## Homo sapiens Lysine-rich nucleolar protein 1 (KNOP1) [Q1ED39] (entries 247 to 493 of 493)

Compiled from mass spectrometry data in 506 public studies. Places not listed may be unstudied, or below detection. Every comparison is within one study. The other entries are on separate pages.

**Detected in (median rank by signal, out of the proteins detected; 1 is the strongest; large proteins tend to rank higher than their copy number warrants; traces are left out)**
ME-1 cells | no. 3700 of 5800 (1 study)
THP-1 macrophages | no. 3600 of 5500 (2 studies, 3500 to 3700)
ARPE-19 cells | no. 4400 of 8300 (1 study)
GAMG cells | no. 4000 of 7000 (2 studies, 3600 to 4500)
MOLM-13 cells | no. 4200 of 7600 (2 studies, 3900 to 4600)
prostate cancer cells | no. 4400 of 8400 (2 studies, 4300 to 4500)
KM12L4a cells | no. 3700 of 5600 (1 study)
lung tumor | no. 4000 of 6600 (2 studies, 3300 to 4600)
BT-549 cells | no. 4200 of 7200 (2 studies, 4100 to 4300)
CD34+ hematopoietic stem/progenitor cells | no. 4100 of 7000 (1 study)
osteoblasts | no. 4100 of 7100 (1 study)
foreskin fibroblasts | no. 4200 of 7200 (1 study)
Ishikawa cells | no. 4100 of 6800 (1 study)
MEG-01 cells | no. 4300 of 7400 (1 study)
ML-2 cells | no. 3800 of 5800 (1 study)
neurons | no. 3800 of 5800 (1 study)
SET-2 cells | no. 3800 of 5900 (1 study)
MOLT-4 cells | no. 3900 of 6100 (1 study)
breast | no. 3800 of 5900 (1 study)
induced hepatocytes | no. 3800 of 5900 (1 study)
HFFF-TERT fibroblasts (Homo sapiens with human cytomegalovirus) | no. 4300 of 7300 (1 study)
Mono-Mac-6 cells | no. 3900 of 6000 (1 study)
HMC3 cells | no. 4500 of 8100 (2 studies, 4300 to 4800)
patient-derived tumoroids | no. 4100 of 6600 (1 study)
valve interstitial cells | no. 4500 of 7600 (1 study)
cholangiocytes | no. 4500 of 7500 (1 study)
iPSC-derived midbrain progenitor cells | no. 4300 of 6700 (1 study)
tumor | no. 4200 of 6200 (1 study)
colorectal cancer organoids | no. 4200 of 6200 (1 study)
DAOY cells | no. 4400 of 7000 (1 study)
SW1463 cells | no. 4900 of 8600 (1 study)
CD8+ CAR-T cells | no. 4200 of 6400 (1 study)
metastatic pancreatic ductal adenocarcinoma tumor | no. 4400 of 7000 (1 study)
PC-3 cells | no. 4600 of 7500 (4 studies, 3400 to 5500)
lung | no. 5100 of 8800 (1 study)
NCI-H2030 cells | no. 4300 of 6200 (1 study)
ovarian clear cell carcinoma cells | no. 4300 of 6100 (1 study)
TEX cells | no. 4500 of 6800 (1 study)
cancer-associated fibroblasts | no. 4400 of 6400 (1 study)
LPS141 cells | no. 4500 of 6600 (1 study)
iPSC-derived neural cells | no. 5000 of 8300 (1 study)
glioblastoma cells | no. 5200 of 8700 (2 studies, 4400 to 5900)
KM12 cells | no. 4600 of 6700 (1 study)
SaOS-2 cells | no. 4700 of 7000 (1 study)
GSC456 glioblastoma stem cells | no. 4700 of 7000 (1 study)
ovarian tumor | no. 5100 of 8100 (2 studies, 5000 to 5300)
iPSC-derived dopaminergic neurons | no. 5300 of 8800 (1 study)
NCI-H660 cells | no. 5700 of 9500 (1 study)
prostate cancer organoids | no. 5000 of 7100 (1 study)
Ewing sarcoma cells | no. 5000 of 7300 (1 study)
melanoma cells | no. 5100 of 7400 (1 study)

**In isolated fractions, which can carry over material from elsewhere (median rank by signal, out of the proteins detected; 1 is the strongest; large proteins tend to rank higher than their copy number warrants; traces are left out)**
HAP1 cells, nucleus | no. 140 of 2400 (1 study)
Huh7 cells, nucleus | no. 370 of 4200 (1 study)
RPE1 cells, chromatin | no. 800 of 4600 (1 study)
HEK293T cells, microsomes | no. 1100 of 6400 (1 study)
HEK293 cells, Sarkosyl-soluble fraction | no. 830 of 3300 (1 study)
naive pluripotent stem cells, chromatin | no. 1300 of 5600 (1 study)
HEK293 cells, chromatin | no. 1200 of 4500 (1 study)
K562 cells, lysosomes | no. 1100 of 3700 (1 study)

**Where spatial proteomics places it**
nucleus | U2OS cells, NCI-H2009 cells, Flp-In 293 cells, iNeurons
nucleus, including nucleolus | HCC827 cells, NCI-H322 cells

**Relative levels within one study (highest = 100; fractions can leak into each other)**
MCF7 cells 100, T47D cells 81, CAL-51 cells 81, HCC38 cells 72, down to HCC1143 cells 51
HCC1599 cells 100, MDA-MB-453 cells 96, MDA-MB-468 cells 75, BT-549 cells 64, down to SUM185PE cells 51
induced pluripotent stem cells 100, embryoid bodies 91, foreskin fibroblasts 31
induced pluripotent stem cells 100, HT-29 cells 54, RKO cells 51
embryonic stem cells 100, embryoid bodies 83, foreskin fibroblasts 57
embryonic stem cells 100, embryoid bodies 65, foreskin fibroblasts 41
PLB-985 cells 100, SD-1 cells 87, RS4;11 cells 84, KG-1 cells 83, down to Kasumi-1 cells 31
A375 cells 100, SK-MEL-1 cells 97, G-361 cells 87, SH-4 cells 73, down to RPMI-7951 cells 43
KYSE-270 cells 100, SU.86.86 cells 57, TT cells 20, COR-L24 cells 7
induced pluripotent stem cells 100, HUVEC 17, iPSC-derived endothelial cells 16
HEK293T cells 100, U2OS cells 56, HCT116 cells 56, RPE1 cells 46
PANC-1 cells 100, SW1990 cells 41, MIA PaCa-2 cells 36, AsPC-1 cells 34, down to Panc 10.05 cells 9
IGROV1 cells 100, A2780 cells 58, NIH:OVCAR-3 cells 48, ES-2 cells 46, down to SK-OV-3 cells 18
K562 cells 100, NOMO-1 cells 51, MOLM-16 cells 37
fractions of HEK293T cells: microsomes 100, REEP5-positive ER membrane vesicles 43, whole 30
fractions of HEK293T cells: microsomes 100, SEC61b-positive ER membrane vesicles 53, whole 30

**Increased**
EBV infection (2 days) vs uninfected [primary B cells isolated from human peripheral blood and cultured]: 2.4x (n=3)
EBV infection (4 days) vs uninfected [primary B cells isolated from human peripheral blood and cultured]: 3.8x (n=3)
EBV infection (7 days) vs uninfected [primary B cells isolated from human peripheral blood and cultured]: 3.2x (n=3)
EBV infection (14 days) vs uninfected [primary B cells isolated from human peripheral blood and cultured]: 2.6x (n=3)
EBV infection (28 days) vs uninfected [primary B cells isolated from human peripheral blood and cultured]: 2.2x (n=3)
STIL vs FOXJ1-negative epithelium [laser-microdissected epithelial cells from human fallopian tube lesions and high-grade serous carcinoma]: 1.5x (n=8)
invasive carcinoma vs FOXJ1-negative epithelium [laser-microdissected epithelial cells from human fallopian tube lesions and high-grade serous carcinoma]: 2.1x (n=6)
cPDS vs untreated [human HEK293T cells]: 1.7x (n=5)
50 µM mitragynine (24 h) vs DMSO vehicle [human HT-29 colorectal adenocarcinoma cells]: 1.9x (n=5)
poliovirus (3 h) vs mock [polysomes isolated from human Huh7 cells]: 2x (n=3)
passage 0 vs day 17 of differentiation [human induced pluripotent stem cells differentiated into keratinocytes in culture]: 1.9x (n=5)
squamous cell carcinoma vs adenocarcinoma [early-stage non-small cell lung cancer tumours]: 1.3x (n=32)
large cell neuroendocrine carcinoma vs adenocarcinoma [early-stage non-small cell lung cancer tumours]: 1.3x (n=10)
A-83-01 vs no inhibitor, both with TGFb [human LX2 hepatic stellate cells]: 1.6x (n=3)
25% cell-free amniotic fluid vs none, both with TGFb [human LX2 hepatic stellate cells]: 1.5x (n=3)
co-culture with neural progenitor cells vs spheroids alone [human MCF-7 breast cancer cells FACS-sorted from 3D spheroids]: 1.5x (n=4)
48 h after enzymatic dissociation vs undissociated monolayer [human induced pluripotent stem cell-derived retinal pigment epithelium monolayers]: 1.3x (n=3)

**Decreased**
6 Gy irradiation (48 h) vs untreated, in PBRM1 knockout cells [human 1BR3-hTERT immortalized fibroblasts]: 1.5x (n=2)
prototypic OROV BeAn infection vs mock [brain organoids derived from human induced pluripotent stem cells]: 2.2x (n=3)
14 days of differentiation (PBS) vs undifferentiated [human neural stem cells differentiated in culture for 14 days vs human neural stem cells in culture]: 1.8x (n=3)
WEHI-092 (10 µM, 6 h) vs DMSO [human DLD-1 colorectal cancer cells]: 1.6x (n=5)
WEHI-092 (6 h) vs DMSO [human DLD-1 colorectal adenocarcinoma cells]: 1.6x (n=5)
embryoid body differentiation vs undifferentiated stem cells [embryoid bodies differentiated from human HS980 embryonic stem cells vs human HS980 embryonic stem cells]: 1.6x (n=3)
doxycycline induction of GFP-TDP-43 wild type vs uninduced [human HEK-293 cells with a doxycycline-inducible GFP-TDP-43 wild type transgene]: 1.6x (n=4)
COX6B1 knockout vs wild type [human HEK293 cells]: 1.6x (n=3)
ATP5F1B knockout vs wild type [human HEK293 cells]: 1.9x (n=3)
MVA infection (8 h) vs mock-infected [human HFFF-TERT telomerase-immortalised foreskin fibroblasts]: 1.6x (n=2)
MVA infection (12 h) vs mock-infected [human HFFF-TERT telomerase-immortalised foreskin fibroblasts]: 1.9x (n=2)
MVA infection with cytosine arabinoside (18 h) vs mock-infected [human HFFF-TERT telomerase-immortalised foreskin fibroblasts]: 1.4x (n=2)
day 7 vs day 0 of differentiation [human imBMEP-A immortalized bone marrow erythroid progenitor cells]: 2.6x (n=8)
Inflachromene (5 days) vs untreated [proliferative early-passage human IMR90 lung fibroblasts]: 1.6x (n=3)
induced hepatocytes vs iPSCs, both control [induced hepatocytes differentiated from human iPSCs in culture vs human induced pluripotent stem cells]: 3.5x (n=5)
differentiation time point 10 vs time point 1 [human iPSC-derived NGN2-induced glutamatergic neurons]: 2.8x (n=2)
day 1 vs day 0 of neuronal differentiation [H9 human embryonic stem cells differentiating into induced neurons by NGN2 induction]: 2.3x (n=2)
day 2 vs day 0 of neuronal differentiation [H9 human embryonic stem cells differentiating into induced neurons by NGN2 induction]: 4.5x (n=2)
day 4 vs day 0 of neuronal differentiation [H9 human embryonic stem cells differentiating into induced neurons by NGN2 induction]: 4.4x (n=2)
day 6 vs day 0 of neuronal differentiation [H9 human embryonic stem cells differentiating into induced neurons by NGN2 induction]: 4.4x (n=2); this study has 3 more such comparisons
9 days of differentiation vs undifferentiated iPSCs [human iPSC-derived NGN2-induced glial-free excitatory neurons (igNeurons) differentiated from iPSCs]: 2.3x (n=3)
day 40 neurons vs undifferentiated iPSCs [human iPSC-derived NGN2-induced glial-free excitatory neurons (igNeurons) differentiated from iPSCs]: quantified only in iPSC day 0 (n=3)
day 7 of neuronal induction vs undifferentiated iPSCs [human iPSC-derived cells carrying doxycycline-inducible NGN2, cultured feeder-free]: 8.7x (n=3)
day 14 of neuronal induction vs undifferentiated iPSCs [human iPSC-derived cells carrying doxycycline-inducible NGN2, cultured feeder-free]: 9x (n=3)
iPSC-derived endothelial cells (day 21) vs undifferentiated iPSCs [human iPSC-derived endothelial cells vs human induced pluripotent stem cells]: 6.1x (n=3)
day 17 of differentiation vs day 0 [human induced pluripotent stem cells differentiated into keratinocytes in culture]: 5.8x (n=5)
day 3 of neuronal differentiation vs undifferentiated iPSCs [human KOLF2.1J iPSCs differentiated into neurons in culture]: 2.1x (n=5)
day 7 of neuronal differentiation vs undifferentiated iPSCs [human KOLF2.1J iPSCs differentiated into neurons in culture]: 4.4x (n=5)
day 10 of neuronal differentiation vs undifferentiated iPSCs [human KOLF2.1J iPSCs differentiated into neurons in culture]: 7.9x (n=5)
day 14 of neuronal differentiation vs undifferentiated iPSCs [human KOLF2.1J iPSCs differentiated into neurons in culture]: 9.5x (n=5); this study has 2 more such comparisons
day 3 vs day 0 of doxycycline-induced NGN3 differentiation [human NGN3-inducible iPSC-derived neurons (NGN3m line) differentiated in culture]: 2.1x (n=3)
day 5 vs day 0 of doxycycline-induced NGN3 differentiation [human NGN3-inducible iPSC-derived neurons (NGN3m line) differentiated in culture]: 2.6x (n=3)
day 9 of differentiation vs day 0 iPSCs [human Ff-I01 iPSCs differentiated into hepatocyte-like cells in 2D culture]: 1.4x (n=3)
day 11 of differentiation vs day 0 iPSCs [human Ff-I01 iPSCs differentiated into hepatocyte-like cells in 2D culture]: 1.4x (n=3)
day 13 of differentiation vs day 0 iPSCs [human Ff-I01 iPSCs differentiated into hepatocyte-like cells in 2D culture]: 1.3x (n=3)
day 17 of differentiation vs day 0 iPSCs [human Ff-I01 iPSCs differentiated into hepatocyte-like cells in 2D culture]: 2.2x (n=2)
day 21 of differentiation vs day 0 iPSCs [human Ff-I01 iPSCs differentiated into hepatocyte-like cells in 2D culture]: 2.9x (n=3)
C646 (20 µM) vs DMSO [human Jurkat T cells]: quantified only in DMSO (n=3)
chronic BRAF-inhibitor resistant vs parental, both DMSO-treated [human K029A melanoma cells]: 1.5x (n=3)
ATP6V1E1 knockdown vs non-targeting control [lysosomes isolated by Lyso-IP from human K562 CRISPRi cells (total lysosomal extract)]: 2.5x (n=3)
imatinib-resistant ImR vs parental K562, both drug-free [human K562 chronic myeloid leukemia cells and their imatinib-resistant derivative ImR]: 1.4x (n=4)
10 nM R1881 vs ethanol vehicle [human LNCaP cells grown in charcoal-stripped serum medium]: 2x (n=3)
TGF-β1 (10 days) vs untreated [human MCF10A cells]: 1.5x (n=2)
palbociclib (7 days) vs DMSO, in serum-containing medium [human MDA-MB-231 breast cancer cells]: 2.3x (n=2)
palbociclib (7 days) vs DMSO, serum-free medium for the last 24 h [human MDA-MB-231 breast cancer cells]: 1.8x (n=3)
100 nM crenolanib vs DMSO control [human MOLM-14 acute myeloid leukemia cells]: 1.6x (n=3)
crenolanib plus HPI-1 combination vs DMSO control [human MOLM-14 acute myeloid leukemia cells]: 1.6x (n=3)
ONECUT2 induction with doxycycline vs uninduced [human NCI-H510 small cell lung cancer cells with doxycycline-inducible ONECUT2]: 2.1x (n=4)
compound T (48 h) vs DMSO [human NCI-H660 cells]: 1.5x (n=3)
wheldone (1 µM, 24 h) vs DMSO [human OV231 ovarian cancer cells]: 1.7x (n=3)
wheldone (1 µM, 24 h) vs DMSO [human OV81.2 ovarian cancer cells]: 1.6x (n=3)
5 uM brequinar (7 days) vs DMSO [human PaTu-8902 pancreatic cancer cells]: 1.7x (n=3)
PC3 prostate cancer cells vs benign RWPE-1 cells, both in MEM [human PC3 prostate cancer cells vs human RWPE-1 benign prostate epithelial cells]: 1.6x (n=3)
doxycycline-induced EWSR1-FLI1 knockdown vs untreated [human RD-ES Ewing sarcoma cells with doxycycline-inducible EWSR1-FLI1 shRNA]: 1.5x (n=3)
day 3 vs day 0 of neuronal induction, 2D culture [human ReNcell neural stem cells differentiated into neurons]: 2.3x (n=2)
day 8 vs day 0 of neuronal induction, 2D culture [human ReNcell neural stem cells differentiated into neurons]: 2.7x (n=2)
day 18 vs day 0 of neuronal induction, 2D culture [human ReNcell neural stem cells differentiated into neurons]: 2.1x (n=2)
day 3 vs day 0 of neuronal induction, 3D culture [human ReNcell neural stem cells differentiated into neurons]: 2.2x (n=2); this study has 2 more such comparisons
differentiated vs undifferentiated, wild type [human SH-SY5Y neuroblastoma cells]: 1.7x (n=3)
retinoic acid in 10% FBS for 6 days vs undifferentiated [human SH-SY5Y neuroblastoma cells]: 1.8x (n=3)
retinoic acid then retinoic acid plus TPA in 10% FBS for 6 days vs undifferentiated [human SH-SY5Y neuroblastoma cells]: 2.1x (n=3)
retinoic acid in 3% FBS for 6 days vs undifferentiated [human SH-SY5Y neuroblastoma cells]: 1.7x (n=3)
retinoic acid then retinoic acid plus TPA in 3% FBS for 6 days vs undifferentiated [human SH-SY5Y neuroblastoma cells]: 1.8x (n=3)
day 60 vs day 40 [intact dorsal forebrain-enriched telencephalic organoids grown from human H9 embryonic stem cells]: 1.3x (n=3)
MVA infection (12 h) vs mock-infected (12 h) [PMA-differentiated human THP-1 macrophages]: 1.9x (n=2)
MVA infection with cytosine arabinoside (12 h) vs mock-infected (12 h) [PMA-differentiated human THP-1 macrophages]: 1.9x (n=2)
BAP1 overexpression vs control [trophoblast organoids derived from human trophoblast stem cells]: 1.5x (n=3)
1 nM R1881 for 28 h vs DMSO [human VCaP prostate cancer cells after 2 days in hormone-deprived medium]: 1.5x (n=3)

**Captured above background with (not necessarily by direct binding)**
BRD9-TurboID vs mCherry-TurboID control [streptavidin pull-downs of biotinylated proteins from human A549 cells expressing BRD9-TurboID vs streptavidin pull-downs of biotinylated proteins from human A549 cells expressing mCherry-TurboID]: 3.2x (n=3)
anti-SND1 pull-down vs IgG, uninfected cells [co-immunoprecipitations from human A549-ACE2 cells]: 4x (n=2)
anti-SND1 pull-down vs IgG, SARS-CoV-2 infected cells [co-immunoprecipitations from human A549-ACE2 cells]: 2.6x (n=2)
DHX15 pull-down vs control IgG [immunoprecipitates from cultured human cells carrying a control Renilla sgRNA]: 5.1x (n=3)
biotin labeling vs no biotin, both after bafilomycin A1 pretreatment [streptavidin pull-downs from human cells expressing miniTurbo-OPTN-GFP]: 4.3x (n=4)
BirA*-ARGLU1 pull-down vs BirA* alone, both vehicle-treated [BioID streptavidin pull-downs of BirA*-ARGLU1 from human Flp-In T-REx 293 cells vs streptavidin pull-downs of BirA* control from human Flp-In T-REx 293 cells]: 210x (n=2)
TurboID-PARP7 pull-down vs parental cells without TurboID [streptavidin pull-downs of biotinylated proteins from human HAP1 cells]: quantified only in TurboID-PARP7 (n=3)
ZCCHC4-GFP pull-down vs GFP alone [anti-GFP pull-downs from human HEK293 cells expressing ZCCHC4-GFP vs anti-GFP pull-downs from human HEK293 cells expressing GFP]: quantified only in ZCCHC4-GFP (n=6)
G73,74A FUBI-eS30-StHA pull-down vs HASt-GFP pull-down [StrepTactin pull-downs from human HEK293 Flp-In T-REx cells]: quantified only in G73,74A mutant (n=3)
G74V FUBI-eS30-StHA pull-down vs HASt-GFP pull-down [StrepTactin pull-downs from human HEK293 Flp-In T-REx cells]: quantified only in G74V mutant (n=3)
full-length RNPS1-TurboID vs NLS-TurboID control [streptavidin pull-downs of biotinylated proteins from human HEK293 Flp-In T-REx cells expressing FLAG-TurboID constructs]: 4.3x (n=4)
RNPS1 C-terminal deletion-TurboID vs NLS-TurboID control [streptavidin pull-downs of biotinylated proteins from human HEK293 Flp-In T-REx cells expressing FLAG-TurboID constructs]: 2.2x (n=4)
full-length RNPS1-UltraID vs NLS-UltraID control [streptavidin pull-downs of biotinylated proteins from human HEK293 Flp-In T-REx cells expressing Myc-UltraID constructs]: 6.3x (n=4)
AMP-Rlig1 pull-down vs bead control, unstressed cells [pull-downs with recombinant AMP-Rlig1 from lysates of human HEK293 Rlig1-knockout cells vs pull-downs with beads alone from lysates of human HEK293 Rlig1-knockout cells]: quantified only in AMP-Rlig1 (n=3)
K57A-Rlig1 pull-down vs bead control, unstressed cells [pull-downs with recombinant K57A-Rlig1 from lysates of human HEK293 Rlig1-knockout cells vs pull-downs with beads alone from lysates of human HEK293 Rlig1-knockout cells]: quantified only in K57A-Rlig1 (n=3)
BmTyr with Cu labeling vs untransfected [human HEK293T cells, nucleus proximity-labeling samples]: 4.5x (n=3)
organic solvent extraction followed by Ti4+-IMAC capture vs total cell lysate [human 293T cells]: 29x (n=3)
organic solvent extraction of cross-linked nucleic acid-protein complexes vs total cell lysate [human 293T cells]: 7.3x (n=3)
DDX21 wild-type BioID vs GFP BioID control [BioID proximity-labeling samples from human HEK293T cells]: 3.4x (n=3)
TurboID-FOXD1 pull-down vs TurboID alone [streptavidin pull-downs from human 293T cells expressing TurboID]: 7.9x (n=3)
TurboID-FOXI1 pull-down vs TurboID alone [streptavidin pull-downs from human 293T cells expressing TurboID]: 8.7x (n=3)
TRMT112-BirA* pull-down vs eGFP-BirA* [BioID streptavidin pull-downs from human HEK293T cells]: 5x (n=5)
CEP70 CC1-2 fragment pull-down vs RAF1 control pull-down [anti-FLAG pull-downs from human HEK293T cells transfected with N-terminal Strep-Flag-tagged constructs]: 62x (n=6)
FLAG-SpCas9 wild type pull-down vs FLAG empty vector [anti-FLAG pull-downs from human HEK293T cells]: quantified only in Cas9 WT (n=3)
K1 anti-dsRNA antibody pull-down vs control, after RNase T1 treatment [anti-dsRNA antibody pull-downs from RNase T1-treated human HEK293T cell lysate]: 18x (n=4)
MBD3-3xFLAG pull-down vs untagged control pull-down [anti-FLAG pull-downs from nuclear extract of human induced pluripotent stem cells]: quantified only in MBD3-FLAG (n=3)
anti-DCAF1 pull-down vs IgG pull-down, VPR08 (150)-treated cells [immunoprecipitates from human JJN3 myeloma cells]: 2.1x (n=3)
IRF9-TurboID vs TurboID-GFP, both with IFN-α2 for 20 min [streptavidin pull-downs of biotinylated proteins from human MRC-5/hTERT lung fibroblasts expressing TurboID fusions]: quantified only in IRF9 20 min (n=3)
IRF9-TurboID vs TurboID-GFP, both with IFN-α2 for 120 min [streptavidin pull-downs of biotinylated proteins from human MRC-5/hTERT lung fibroblasts expressing TurboID fusions]: quantified only in IRF9 120 min (n=3)
EVI1 IP vs IgG IP, in 4x PLASS control cells [anti-EVI1 immunoprecipitates from nuclear lysates of human MUTZ3 cells vs IgG control immunoprecipitates from nuclear lysates of human MUTZ3 cells]: quantified only in EVI1 IP PLASS (n=3)
EVI1 IP vs IgG IP, in 4x PLDLS cells [anti-EVI1 immunoprecipitates from nuclear lysates of human MUTZ3 cells vs IgG control immunoprecipitates from nuclear lysates of human MUTZ3 cells]: quantified only in EVI1 IP PLDLS (n=3)
Flag-VHL pull-down vs control pull-down [anti-FLAG pull-downs from human RCC4 cells]: quantified only in Flag-VHL (n=3)
ARID1A antibody pull-down vs IgG control [anti-ARID1A co-immunoprecipitations from human UROtsa urothelial cells]: quantified only in ARID1A IP (n=3)

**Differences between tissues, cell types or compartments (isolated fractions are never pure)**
late vs early endosomes, infected without amphotericin B [Homo sapiens A549 cells]: 1.8x lower (n=3)
cancer-associated fibroblasts vs cancer cell lines [Homo sapiens]: 2x lower (n=3)
nucleus vs cytosol, resting cells [Homo sapiens CD4+ T cells]: 6.1x higher (n=3)
nucleus vs cytoplasm in mock-infected cells [Homo sapiens cultured cells]: 110x higher (n=4)
fibroblasts vs iPSCs [Homo sapiens]: 3.2x lower (n=3)
foreskin fibroblasts vs H9 embryonic stem cells [Homo sapiens]: 1.7x lower (n=3)
foreskin fibroblasts vs HS980 embryonic stem cells [Homo sapiens]: 2.4x lower (n=3)
nuclear vs cytoplasmic fraction, mock-infected [Homo sapiens foreskin fibroblasts]: quantified only in Nucleus mock (n=3)
nuclear fraction vs cytoplasmic fraction [Homo sapiens HEK293F cells]: quantified only in nucleus input (n=4)
microsomes vs cell lysate [human HEK293T cells expressing cleavable epitope-tagged REEP5]: 3.3x higher (n=3)
microsomes vs cell lysate [human HEK293T cells expressing cleavable epitope-tagged SEC61b]: 3.2x higher (n=3)
HepG2 cells vs PH5CH hepatocytes [Homo sapiens]: 1.6x higher (n=3)
HT-29 cells vs iPSCs [Homo sapiens]: 1.9x lower (n=3)
HUVECs vs iPSCs [Homo sapiens]: 5.9x lower (n=3)
nucleus vs whole cell input [human neural stem cells]: 1.6x higher (n=4)
nucleus vs cytosol [human neural stem cells]: 1.7x higher (n=4)
hSYN1::dTomato+ neurons vs SOX2::EGFP+ progenitors at day 40 [Homo sapiens]: 1.8x lower (n=3)
hSYN1::dTomato+ neurons vs SOX2::EGFP+ progenitors at day 60 [Homo sapiens]: 1.4x lower (n=3)
RKO cells vs iPSCs [Homo sapiens]: 1.9x lower (n=3)

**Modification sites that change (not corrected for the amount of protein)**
K15 acetylation (Q1ED39): MS-275 (3 µM, 24 h) vs untreated [human HAP1 cells]: 1.6x higher (n=3)
S111 phosphorylation (Q1ED39): 30 min anti-IgM stimulation vs unstimulated, both with DMSO solvent [human BL-2 Burkitt lymphoma cells]: 3.3x lower (n=2)
S111 phosphorylation (Q1ED39): copanlisib (24 h) vs vehicle control (24 h) [human pancreatic ductal adenocarcinoma cells]: 2.1x lower (n=3)
S111 phosphorylation (Q1ED39): copanlisib plus subasumstat (24 h) vs vehicle control (24 h) [human pancreatic ductal adenocarcinoma cells]: 2.1x lower (n=3)
S111 phosphorylation (Q1ED39): LB-100 (4 µM, 12 h) vs untreated [human SW-480 colorectal adenocarcinoma cells]: 2.1x higher (n=4)
S119 phosphorylation (Q1ED39): cisplatin for 24 h vs untreated, V5-CT45 cells [human OVCAR5 ovarian cancer cells]: 2.3x lower (n=4)
S234 phosphorylation (Q1ED39): 30 min anti-IgM stimulation vs unstimulated, both with DMSO solvent [human BL-2 Burkitt lymphoma cells]: 1.6x lower (n=2)
S234 phosphorylation (Q1ED39): rapamycin vs DMSO, both with anti-IgM [human BL-2 Burkitt lymphoma cells]: 2.3x higher (n=2)
S238 phosphorylation (Q1ED39): MRTX1257 (24 h) vs DMSO [human NCI-H358 lung cancer cells]: 2.3x lower (n=4)
S238 phosphorylation (Q1ED39): MRTX1257 (24 h) vs DMSO [human MIA PaCa-2 pancreatic cancer cells]: 2.3x lower (n=4)
S238 phosphorylation (Q1ED39): okadaic acid vs untreated [human retinal pigment epithelial cells]: 1.4x lower (n=3)
S238 phosphorylation (Q1ED39): DYRK1A(WT)-SFB overexpression vs parental [human RPE-1 retinal pigment epithelial cells]: 1.7x lower (n=4)
S238 phosphorylation (Q1ED39): kinase-dead DYRK1A(K188R)-SFB vs wild-type DYRK1A-SFB overexpression [human RPE-1 retinal pigment epithelial cells]: 1.6x higher (n=4)
S238 phosphorylation (Q1ED39): 8 days vs 0 min of differentiation [human pluripotent stem cells differentiating into cerebral organoids]: 1.8x lower (n=4)
S265 phosphorylation (Q1ED39): HBSS starvation (1 h) vs fed DMEM [human A549 cells]: 1.8x lower (n=6)
S265 phosphorylation (Q1ED39): 30 min anti-IgM stimulation vs unstimulated, both with DMSO solvent [human BL-2 Burkitt lymphoma cells]: 3.4x lower (n=2)
S265 phosphorylation (Q1ED39): vvDD-IL2 vaccinia virus infection vs mock [human PANC-1 pancreatic carcinoma cells]: 2.3x lower (n=4)
S265 phosphorylation (Q1ED39): 4 days vs 0 min of differentiation [human pluripotent stem cells differentiating into cerebral organoids]: 1.6x lower (n=4)
S265 phosphorylation (Q1ED39): 8 days vs 0 min of differentiation [human pluripotent stem cells differentiating into cerebral organoids]: 2x lower (n=4)
S387 phosphorylation (Q1ED39): HBSS starvation (1 h) vs fed DMEM [human A549 cells]: 1.9x lower (n=6)
S387 phosphorylation (Q1ED39): 10% serum (10 min) vs untreated [human cardiac myocytes (HCM) in culture]: 2.8x higher (n=4)
S387 phosphorylation (Q1ED39): MRTX1257 (24 h) vs DMSO [human MIA PaCa-2 pancreatic cancer cells]: 1.6x lower (n=4)
S387 phosphorylation (Q1ED39): vvDD-IL2 vaccinia virus infection vs mock [human PANC-1 pancreatic carcinoma cells]: 1.7x lower (n=4)
S387 phosphorylation (Q1ED39): 4 days vs 0 min of differentiation [human pluripotent stem cells differentiating into cerebral organoids]: 1.4x lower (n=4)
S387 phosphorylation (Q1ED39): 8 days vs 0 min of differentiation [human pluripotent stem cells differentiating into cerebral organoids]: 1.8x lower (n=4)
S387 phosphorylation (Q1ED39): MRTX1257 (24 h) vs DMSO [human SW837 colorectal cancer cells]: 1.4x lower (n=4)
S387 phosphorylation (Q1ED39): 10 µM ALGERNON (72 h) vs untreated [human U251 glioblastoma cells]: 1.9x higher (n=4)
S387 phosphorylation (Q1ED39): thapsigargin (1 h) vs DMSO control [human U2OS cells]: 2.3x lower (n=4)
S387 phosphorylation (Q1ED39): thapsigargin with PERK inhibitor (2 h) vs thapsigargin alone (1 h) [human U2OS cells]: 2.2x higher (n=4)
S42 phosphorylation (Q1ED39): DYRK1A(WT)-SFB overexpression vs parental [human RPE-1 retinal pigment epithelial cells]: 2.3x lower (n=4)
S42 phosphorylation (Q1ED39): kinase-dead DYRK1A(K188R)-SFB vs wild-type DYRK1A-SFB overexpression [human RPE-1 retinal pigment epithelial cells]: 2.2x higher (n=4)
S96 phosphorylation (Q1ED39): LB-100 (4 µM, 12 h) vs untreated [human SW-480 colorectal adenocarcinoma cells]: 2.7x higher (n=4)
T310 phosphorylation (Q1ED39): MRTX1257 (24 h) vs DMSO [human SW837 colorectal cancer cells]: 1.3x lower (n=4)